## Metabolites in esophageal epithelium of zinc-deficient, tumour-bearing rats

Male rats were kept on a zinc-deficient diet and given the carcinogen N-nitrosomethylbenzylamine, which together drive esophageal squamous cell carcinoma. These rats stayed on the zinc-deficient diet with deionized water for a further 33 days. The esophageal epithelium was then scraped free of submucosa and muscle and profiled by gas chromatography time-of-flight mass spectrometry.

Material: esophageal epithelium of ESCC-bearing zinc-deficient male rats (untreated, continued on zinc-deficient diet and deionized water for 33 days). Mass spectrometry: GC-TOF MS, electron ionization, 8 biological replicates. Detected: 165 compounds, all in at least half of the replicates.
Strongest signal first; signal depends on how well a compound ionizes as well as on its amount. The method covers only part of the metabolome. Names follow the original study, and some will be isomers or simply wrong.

- Pyroglutamic acid
- Alanine
- Leucine
- Cholesterol
- Creatinine
- Lactic acid
- Serine
- Urea
- Glycine
- Stearic acid
- Glutamic acid
- Isoleucine
- Phosphate
- Valine
- Tyrosine
- myo-Inositol
- Dehydroascorbic acid
- Pyrophosphate
- Phenylalanine
- Taurine
- Glucose
- Proline
- Threonine
- Glycerol
- Tryptophan
- Aspartic acid
- Glutamine
- Methionine
- Palmitic acid
- Ornithine
- Malic acid
- Ethanolamine
- Uric acid
- Glycerol 3-phosphate
- AMP
- Phosphoethanolamine
- Histidine
- Inosine monophosphate
- Fumaric acid
- Hypoxanthine
- Inosine
- Asparagine
- Succinic acid
- Glutathione
- Adipic acid
- Nicotinamide
- Pelargonic acid
- Maltose
- Arachidonic acid
- Aminomalonic acid
- Uracil
- MG 18:1
- 2,3-Butanediol
- Glyceric acid
- Arachidic acid
- 2-Aminobutyric acid
- Lysine
- Cysteine
- Citrulline
- Lauric acid
- Indole-3-lactic acid
- 5-Methoxytryptamine
- Linoleic acid
- beta-Sitosterol
- Oleic acid
- Xanthine
- 3-Hydroxybutyric acid
- 2-Hydroxybutyric acid
- Heptadecanoic acid
- Glucose 1-phosphate
- Methionine sulfoxide
- 2-Ketoisocaproic acid
- Sorbitol
- Mannose
- 3-Phosphoglyceric acid
- Ribose
- alpha-Tocopherol
- UDP-glucuronic acid
- N-Acetylaspartic acid
- Gluconic acid
- Sphingosine
- Uridine
- 3-Phenyllactic acid
- trans-4-Hydroxyproline
- Pseudouridine
- UMP
- Hexadecylglycerol
- 2-Oxoglutaric acid
- Glucose 6-phosphate
- 2-Hydroxyglutaric acid
- UDP-N-acetylglucosamine
- beta-Alanine
- Ascorbic acid
- Putrescine
- Glucuronic acid
- Adenine
- Myristic acid
- Ribose 5-phosphate
- Xylose
- Cysteinylglycine
- Docosenoic acid
- Fucose
- Squalene
- Galacturonic acid
- Phenylpyruvic acid
- 6-Phosphogluconic acid
- Thymine
- Sulfuric acid
- Thymidine
- Batyl alcohol
- Xylulose
- Phosphoenolpyruvic acid
- Norepinephrine
- MG 16:0
- Nicotinic acid
- Ribulose 5-phosphate
- Fructose
- Xylonic acid
- Parabanic acid
- Pimelic acid
- MG 18:0
- Inositol 4-phosphate
- Allantoic acid
- Lyxitol
- 4-Hydroxybutyric acid
- Cytosine
- Azelaic acid
- p-Tolyl glucuronide
- Ribonic acid
- Threonic acid
- Dodecanol
- Erythritol
- Ribitol
- CMP
- Glycerol 2-phosphate
- GABA
- Gluconic acid lactone
- Isothreonic acid
- Phytosphingosine
- Dihydrocholesterol
- Cyanoalanine
- 2-Aminoadipic acid
- 5-Hydroxyindoleacetic acid
- Palmitoleic acid
- Fructose 6-phosphate
- Pantothenic acid
- Maltotriose
- Glucaric acid
- 5'-Methylthioadenosine
- Gamma-tocopherol
- N-Acetylmannosamine
- Gondoic acid
- Fructose 1-phosphate
- Guanosine
- Cytidine
- Isomaltose
- 2,3-Dihydroxybutanoic acid
- Adenosine
- Phosphoserine
- Spermidine
- Lanosterol
- Erythrono-1,4-lactone
- 3,6-Anhydrogalactose
- Sucrose
- Galactose 6-phosphate

Amino acids, led by pyroglutamic acid, alanine and leucine, dominate the top of the list along with cholesterol, creatinine, lactate and urea. Most of these animals carried tumours, so the material is a mix of carcinoma and adjacent epithelium.